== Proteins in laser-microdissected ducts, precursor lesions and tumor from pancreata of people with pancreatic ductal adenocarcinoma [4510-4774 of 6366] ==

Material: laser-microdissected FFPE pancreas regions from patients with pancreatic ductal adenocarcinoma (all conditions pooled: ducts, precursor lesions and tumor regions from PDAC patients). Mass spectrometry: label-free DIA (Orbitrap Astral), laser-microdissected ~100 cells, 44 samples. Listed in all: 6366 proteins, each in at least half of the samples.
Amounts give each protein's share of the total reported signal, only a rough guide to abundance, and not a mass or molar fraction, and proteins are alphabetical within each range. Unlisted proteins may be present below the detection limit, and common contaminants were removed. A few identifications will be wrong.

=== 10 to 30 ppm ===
AATF (Protein AATF) [Q9NY61]; ABCB8 (Mitochondrial potassium channel ATP-binding subunit) [Q9NUT2]; ABRAXAS2 (BRISC complex subunit Abraxas 2) [Q15018]; AGO3 (Protein argonaute-3) [Q9H9G7]; ALG10B (Dol-P-Glc:Glc(2)Man(9)GlcNAc(2)-PP-Dol alpha-1,2-glucosyltransferase) [Q5I7T1]; ALKBH5 (RNA demethylase ALKBH5) [Q6P6C2]; AMDHD2 (N-acetylglucosamine-6-phosphate deacetylase) [Q9Y303]; ANKRD28 (Serine/threonine-protein phosphatase 6 regulatory ankyrin repeat subunit A) [O15084]; AP5Z1 (AP-5 complex subunit zeta-1) [O43299]; ARB2A (Cotranscriptional regulator ARB2A) [Q8WUF8]; ARHGAP35 (Rho GTPase-activating protein 35) [Q9NRY4]; ARID2 (AT-rich interactive domain-containing protein 2) [Q68CP9]; ARMCX2 (Armadillo repeat-containing X-linked protein 2) [Q7L311]; ATP11A (Phospholipid-transporting ATPase IH) [P98196]; ATP6AP2 (Renin receptor) [O75787]; ATXN2 (Ataxin-2) [Q99700]; B3GLCT (Beta-1,3-glucosyltransferase) [Q6Y288]; B4GALT4 (Beta-1,4-galactosyltransferase 4) [O60513]; B4GALT5 (Beta-1,4-galactosyltransferase 5) [O43286]; B4GAT1 (Beta-1,4-glucuronyltransferase 1) [O43505]; BCAM (Basal cell adhesion molecule) [P50895]; BNC2 (Zinc finger protein basonuclin-2) [Q6ZN30]; BORCS5 (BLOC-1-related complex subunit 5) [Q969J3]; BTAF1 (TATA-binding protein-associated factor 172) [O14981]; BTD (Biotinidase) [P43251]; C1GALT1 (Glycoprotein-N-acetylgalactosamine 3-beta-galactosyltransferase 1) [Q9NS00]; C9orf78 (Splicing factor C9orf78) [Q9NZ63]; CALCOCO1 (Calcium-binding and coiled-coil domain-containing protein 1) [Q9P1Z2]; CAMSAP3 (Calmodulin-regulated spectrin-associated protein 3) [Q9P1Y5]; CBR4 (3-oxoacyl-[acyl-carrier-protein] reductase) [Q8N4T8].
CC2D1B (Coiled-coil and C2 domain-containing protein 1B) [Q5T0F9]; CCNY (Cyclin-Y) [Q8ND76]; CDC27 (Cell division cycle protein 27 homolog) [P30260]; CDK2 (Cyclin-dependent kinase 2) [P24941]; CDK4 (Cyclin-dependent kinase 4) [P11802]; CDKN2AIPNL (CDKN2AIP N-terminal-like protein) [Q96HQ2]; CFAP298 (Cilia- and flagella-associated protein 298) [P57076]; CHPF (Chondroitin sulfate synthase 2) [Q8IZ52]; CLCN3 (H(+)/Cl(-) exchange transporter 3) [P51790]; CLCN7 (H(+)/Cl(-) exchange transporter 7) [P51798]; CLPTM1 (Putative lipid scramblase CLPTM1) [O96005]; CNOT11 (CCR4-NOT transcription complex subunit 11) [Q9UKZ1]; COIL (Coilin) [P38432]; COL10A1 (Collagen alpha-1(X) chain) [Q03692]; COL4A6 (Collagen alpha-6(IV) chain) [Q14031]; CRYZL1 (Quinone oxidoreductase-like protein 1) [O95825]; CSNK1G2 (Casein kinase I isoform gamma-2) [P78368]; CSPG4 (Chondroitin sulfate proteoglycan 4) [Q6UVK1]; CTCF (Transcriptional repressor CTCF) [P49711]; CTDP1 (RNA polymerase II subunit A C-terminal domain phosphatase) [Q9Y5B0]; CTDSP1 (Carboxy-terminal domain RNA polymerase II polypeptide A small phosphatase 1) [Q9GZU7]; CTSG (Cathepsin G) [P08311]; CWC27 (Spliceosome-associated protein CWC27 homolog) [Q6UX04]; CXXC1 (CXXC-type zinc finger protein 1) [Q9P0U4]; DAB2IP (Disabled homolog 2-interacting protein) [Q5VWQ8]; DCUN1D1 (DCN1-like protein 1) [Q96GG9]; DDX20 (Probable ATP-dependent RNA helicase DDX20) [Q9UHI6]; DDX31 (ATP-dependent DNA helicase DDX31) [Q9H8H2]; DGKQ (Diacylglycerol kinase theta) [P52824]; DHRS7B (Dehydrogenase/reductase SDR family member 7B) [Q6IAN0].
DHX32 (Putative pre-mRNA-splicing factor ATP-dependent RNA helicase DHX32) [Q7L7V1]; DIMT1 (Dimethyladenosine transferase) [Q9UNQ2]; DMAC2L (ATP synthase subunit s, mitochondrial) [Q99766]; DMXL1 (DmX-like protein 1) [Q9Y485]; DNAJB4 (DnaJ homolog subfamily B member 4) [Q9UDY4]; DOK1 (Docking protein 1) [Q99704]; EFL1 (Elongation factor-like GTPase 1) [Q7Z2Z2]; EI24 (Etoposide-induced protein 2.4 homolog) [O14681]; EPB41L3 (Band 4.1-like protein 3) [Q9Y2J2]; ERBB3 (Receptor tyrosine-protein kinase erbB-3) [P21860]; ERCC2 (General transcription and DNA repair factor IIH helicase subunit XPD) [P18074]; ERICH5 (Glutamate-rich protein 5) [Q6P6B1]; EXD2 (Exonuclease 3'-5' domain-containing protein 2) [Q9NVH0]; FAM120B (Constitutive coactivator of peroxisome proliferator-activated receptor gamma) [Q96EK7]; FCSK (L-fucose kinase) [Q8N0W3]; FGGY (FGGY carbohydrate kinase domain-containing protein) [Q96C11]; FMC1 (Protein FMC1 homolog) [Q96HJ9]; FNTB (Protein farnesyltransferase subunit beta) [P49356]; FPGT (Fucose-1-phosphate guanylyltransferase) [O14772]; FXR2 (RNA-binding protein FXR2) [P51116]; GALNT5 (Polypeptide N-acetylgalactosaminyltransferase 5) [Q7Z7M9]; GCFC2 (Intron Large complex component GCFC2) [P16383]; GID8 (Glucose-induced degradation protein 8 homolog) [Q9NWU2]; GNL2 (Nucleolar GTP-binding protein 2) [Q13823]; GNL3L (Guanine nucleotide-binding protein-like 3-like protein) [Q9NVN8]; GPATCH8 (G patch domain-containing protein 8) [Q9UKJ3]; GPRC5A (Retinoic acid-induced protein 3) [Q8NFJ5]; GSDME (Gasdermin-E) [O60443]; GTF2A2 (Transcription initiation factor IIA subunit 2) [P52657]; HDDC2 (5'-deoxynucleotidase HDDC2) [Q7Z4H3].
HDDC3 (Guanosine-3',5'-bis(diphosphate) 3'-pyrophosphohydrolase MESH1) [Q8N4P3]; HLTF (Helicase-like transcription factor) [Q14527]; HMOX2 (Heme oxygenase 2) [P30519]; HPF1 (Histone PARylation factor 1) [Q9NWY4]; IGF1R (Insulin-like growth factor 1 receptor) [P08069]; IMPDH1 (Inosine-5'-monophosphate dehydrogenase 1) [P20839]; INIP (SOSS complex subunit C) [Q9NRY2]; INTS4 (Integrator complex subunit 4) [Q96HW7]; INTS8 (Integrator complex subunit 8) [Q75QN2]; INTS9 (Integrator complex subunit 9) [Q9NV88]; IPO8 (Importin-8) [O15397]; ITIH3 (Inter-alpha-trypsin inhibitor heavy chain H3) [Q06033]; JAGN1 (Protein jagunal homolog 1) [Q8N5M9]; JAK1 (Tyrosine-protein kinase JAK1) [P23458]; JUND (Transcription factor JunD) [P17535]; KCNN4 (Intermediate conductance calcium-activated potassium channel protein 4) [O15554]; KDM5C (Lysine-specific demethylase 5C) [P41229]; KIF1B (Kinesin-like protein KIF1B) [O60333]; KLF5 (Krueppel-like factor 5) [Q13887]; LCP2 (Lymphocyte cytosolic protein 2) [Q13094]; LRRC20 (Leucine-rich repeat-containing protein 20) [Q8TCA0]; LRSAM1 (E3 ubiquitin-protein ligase LRSAM1) [Q6UWE0]; MACROD1 (ADP-ribose glycohydrolase MACROD1) [Q9BQ69]; MAFF (Transcription factor MafF) [Q9ULX9]; MAN2B2 (Epididymis-specific alpha-mannosidase) [Q9Y2E5]; MAPK9 (Mitogen-activated protein kinase 9) [P45984]; MBOAT2 (Membrane-bound glycerophospholipid O-acyltransferase 2) [Q6ZWT7]; MEAK7 (MTOR-associated protein MEAK7) [Q6P9B6]; MFGE8 (Lactadherin) [Q08431]; MIB2 (E3 ubiquitin-protein ligase MIB2) [Q96AX9].
MICU1 (Calcium uptake protein 1, mitochondrial) [Q9BPX6]; MIDEAS (Mitotic deacetylase-associated SANT domain protein) [Q6PJG2]; MKKS (Alternative protein MKKS) [Q9HB66]; MMAA (Methylmalonic aciduria type A protein, mitochondrial) [Q8IVH4]; MMTAG2 (Multiple myeloma tumor-associated protein 2) [Q9BU76]; MNAT1 (CDK-activating kinase assembly factor MAT1) [P51948]; MOB2 (MOB kinase activator 2) [Q70IA6]; MOCS2 (Molybdopterin synthase catalytic subunit) [O96007]; MPHOSPH6 (M-phase phosphoprotein 6) [Q99547]; MPO (Myeloperoxidase) [P05164]; MPZL1 (Myelin protein zero-like protein 1) [O95297]; MRPL53 (Large ribosomal subunit protein mL53) [Q96EL3]; MRPS10 (Small ribosomal subunit protein uS10m) [P82664]; MRPS12 (Small ribosomal subunit protein uS12m) [O15235]; MRPS18A (Large ribosomal subunit protein mL66) [Q9NVS2]; MRPS30 (Large ribosomal subunit protein mL65) [Q9NP92]; MRPS35 (Small ribosomal subunit protein mS35) [P82673]; MTA3 (Metastasis-associated protein MTA3) [Q9BTC8]; MTFP1 (Mitochondrial fission process protein 1) [Q9UDX5]; NAA16 (N-alpha-acetyltransferase 16, NatA auxiliary subunit) [Q6N069]; NAA20 (N-alpha-acetyltransferase 20) [P61599]; NBEAL2 (Neurobeachin-like protein 2) [Q6ZNJ1]; NCBP3 (Nuclear cap-binding protein subunit 3) [Q53F19]; NCDN (Neurochondrin) [Q9UBB6]; NDC1 (Nucleoporin NDC1) [Q9BTX1]; NDUFB6 (NADH dehydrogenase [ubiquinone] 1 beta subcomplex subunit 6) [O95139]; NGDN (Neuroguidin) [Q8NEJ9]; NIF3L1 (NIF3-like protein 1) [Q9GZT8]; NKIRAS2 (NF-kappa-B inhibitor-interacting Ras-like protein 2) [Q9NYR9]; NOL11 (Nucleolar protein 11) [Q9H8H0].
NOP14 (Nucleolar protein 14) [P78316]; NR2C2 (Nuclear receptor subfamily 2 group C member 2) [P49116]; NSD3 (Histone-lysine N-methyltransferase NSD3) [Q9BZ95]; NSUN5 (28S rRNA (cytosine-C(5))-methyltransferase) [Q96P11]; NT5DC3 (5'-nucleotidase domain-containing protein 3) [Q86UY8]; OSBPL10 (Oxysterol-binding protein-related protein 10) [Q9BXB5]; OTUD4 (OTU domain-containing protein 4) [Q01804]; OXR1 (Oxidation resistance protein 1) [Q8N573]; PADI2 (Protein-arginine deiminase type-2) [Q9Y2J8]; PDE6D (Retinal rod rhodopsin-sensitive cGMP 3',5'-cyclic phosphodiesterase subunit delta) [O43924]; PDGFRB (Platelet-derived growth factor receptor beta) [P09619]; PEX3 (Peroxisomal biogenesis factor 3) [P56589]; PHKA2 (Phosphorylase b kinase regulatory subunit alpha, liver isoform) [P46019]; PITPNM1 (Membrane-associated phosphatidylinositol transfer protein 1) [O00562]; PLEK2 (Pleckstrin-2) [Q9NYT0]; PLEKHA1 (Pleckstrin homology domain-containing family A member 1) [Q9HB21]; PLEKHG3 (Pleckstrin homology domain-containing family G member 3) [A1L390]; PLXDC2 (Plexin domain-containing protein 2) [Q6UX71]; POGLUT2 (Protein O-glucosyltransferase 2) [Q6UW63]; POLR2D (DNA-directed RNA polymerase II subunit RPB4) [O15514]; POLR2G (DNA-directed RNA polymerase II subunit RPB7) [P62487]; POLR2J/POLR2J2/POLR2J3 (DNA-directed RNA polymerase II subunit RPB11-a) [P52435]; PRCC (Proline-rich protein PRCC) [Q92733]; PRCP (Lysosomal Pro-X carboxypeptidase) [P42785]; PROCR (Endothelial protein C receptor) [Q9UNN8]; PRUNE1 (Exopolyphosphatase PRUNE1) [Q86TP1]; PTPN9 (Tyrosine-protein phosphatase non-receptor type 9) [P43378]; PTRH2 (Peptidyl-tRNA hydrolase 2, mitochondrial) [Q9Y3E5]; PTX3 (Pentraxin-related protein PTX3) [P26022]; PXDC1 (PX domain-containing protein 1) [Q5TGL8].
PYGO2 (Pygopus homolog 2) [Q9BRQ0]; RAB29 (Ras-related protein Rab-7L1) [O14966]; RABGEF1 (Rab5 GDP/GTP exchange factor) [Q9UJ41]; RABL2A/RABL2B (Rab-like protein 2A) [Q9UBK7]; RARS2 (Probable arginine--tRNA ligase, mitochondrial) [Q5T160]; RBM15B (Putative RNA-binding protein 15B) [Q8NDT2]; RBM34 (RNA-binding protein 34) [P42696]; RCOR3 (REST corepressor 3) [Q9P2K3]; REEP3 (Receptor expression-enhancing protein 3) [Q6NUK4]; REL (Proto-oncogene c-Rel) [Q04864]; RHPN2 (Rhophilin-2) [Q8IUC4]; RIPK2 (Receptor-interacting serine/threonine-protein kinase 2) [O43353]; RMC1 (Regulator of MON1-CCZ1 complex) [Q96DM3]; RNF214 (RING finger protein 214) [Q8ND24]; RSRC1 (Serine/Arginine-related protein 53) [Q96IZ7]; RWDD4 (RWD domain-containing protein 4) [Q6NW29]; SCYL2 (SCY1-like protein 2) [Q6P3W7]; SDSL (Serine dehydratase-like) [Q96GA7]; SERAC1 (Protein SERAC1) [Q96JX3]; SERPINA4 (Kallistatin) [P29622]; SFT2D3 (Vesicle transport protein SFT2C) [Q587I9]; SGSH (N-sulphoglucosamine sulphohydrolase) [P51688]; SLC30A5 (Proton-coupled zinc antiporter SLC30A5) [Q8TAD4]; SLC30A6 (Zinc transporter 6) [Q6NXT4]; SNRPC (U1 small nuclear ribonucleoprotein C) [P09234]; SNX8 (Sorting nexin-8) [Q9Y5X2]; SOS1 (Son of sevenless homolog 1) [Q07889]; SOWAHC (Ankyrin repeat domain-containing protein SOWAHC) [Q53LP3]; SPECC1 (Cytospin-B) [Q5M775]; SPECC1L (Cytospin-A) [Q69YQ0].
SPOUT1 (28S rRNA (uridine-N(3))-methyltransferase) [Q5T280]; SRCIN1 (SRC kinase signaling inhibitor 1) [Q9C0H9]; SRGAP2 (SLIT-ROBO Rho GTPase-activating protein 2) [O75044]; ST14 (Suppressor of tumorigenicity 14 protein) [Q9Y5Y6]; STAB1 (Stabilin-1) [Q9NY15]; STARD3NL (STARD3 N-terminal-like protein) [O95772]; STEAP2 (Metalloreductase STEAP2) [Q8NFT2]; STK3 (Serine/threonine-protein kinase 3) [Q13188]; STRBP (Spermatid perinuclear RNA-binding protein) [Q96SI9]; STRN4 (Striatin-4) [Q9NRL3]; SUMF1 (Formylglycine-generating enzyme) [Q8NBK3]; SURF1 (Surfeit locus protein 1) [Q15526]; TACC2 (Transforming acidic coiled-coil-containing protein 2) [O95359]; TAF7 (Transcription initiation factor TFIID subunit 7) [Q15545]; TAF9 (Transcription initiation factor TFIID subunit 9) [Q16594]; TARBP1 (tRNA (guanosine(18)-2'-O)-methyltransferase TARBP1) [Q13395]; TBC1D24 (TBC1 domain family member 24) [Q9ULP9]; TBCK (TBC domain-containing protein kinase-like protein) [Q8TEA7]; TCN1 (Transcobalamin-1) [P20061]; THBS3 (Thrombospondin-3) [P49746]; THUMPD3 (tRNA (guanine(6)-N(2))-methyltransferase THUMP3) [Q9BV44]; TIMMDC1 (Complex I assembly factor TIMMDC1, mitochondrial) [Q9NPL8]; TMA16 (Translation machinery-associated protein 16) [Q96EY4]; TMEM106B (Transmembrane protein 106B) [Q9NUM4]; TMEM179B (Transmembrane protein 179B) [Q7Z7N9]; TMEM87B (Transmembrane protein 87B) [Q96K49]; TMPPE (Transmembrane protein with metallophosphoesterase domain) [Q6ZT21]; TNIK (TRAF2 and NCK-interacting protein kinase) [Q9UKE5]; TOR1B (Torsin-1B) [O14657]; TRAFD1 (TRAF-type zinc finger domain-containing protein 1) [O14545].
TRIM14 (Tripartite motif-containing protein 14) [Q14142]; TRIM16 (Tripartite motif-containing protein 16) [O95361]; TRIM4 (E3 ubiquitin-protein ligase TRIM4) [Q9C037]; TRIM65 (E3 ubiquitin-protein ligase TRIM65) [Q6PJ69]; TSC2 (Tuberin) [P49815]; TTC9C (Tetratricopeptide repeat protein 9C) [Q8N5M4]; UAP1L1 (UDP-N-acetylhexosamine pyrophosphorylase-like protein 1) [Q3KQV9]; UBR2 (E3 ubiquitin-protein ligase UBR2) [Q8IWV8]; UEVLD (Ubiquitin-conjugating enzyme E2 variant 3) [Q8IX04]; UGT2A3 (UDP-glucuronosyltransferase 2A3) [Q6UWM9]; UQCR10 (Cytochrome b-c1 complex subunit 9) [Q9UDW1]; USP40 (Ubiquitin carboxyl-terminal hydrolase 40) [Q9NVE5]; USP46 (Ubiquitin carboxyl-terminal hydrolase 46) [P62068]; UTP15 (U3 small nucleolar RNA-associated protein 15 homolog) [Q8TED0]; UTP20 (Small subunit processome component 20 homolog) [O75691]; UTP4 (U3 small nucleolar RNA-associated protein 4 homolog) [Q969X6]; VAMP7 (Vesicle-associated membrane protein 7) [P51809]; VMA12 (Vacuolar ATPase assembly protein VMA12) [Q8N511]; VPS72 (Vacuolar protein sorting-associated protein 72 homolog) [Q15906]; WDR25 (WD repeat-containing protein 25) [Q64LD2]; WDR3 (WD repeat-containing protein 3) [Q9UNX4]; XPNPEP3 (Xaa-Pro aminopeptidase 3) [Q9NQH7]; XPO5 (Exportin-5) [Q9HAV4]; ZFP36L1 (mRNA decay activator protein ZFP36L1) [Q07352]; ZNF148 (Zinc finger protein 148) [Q9UQR1].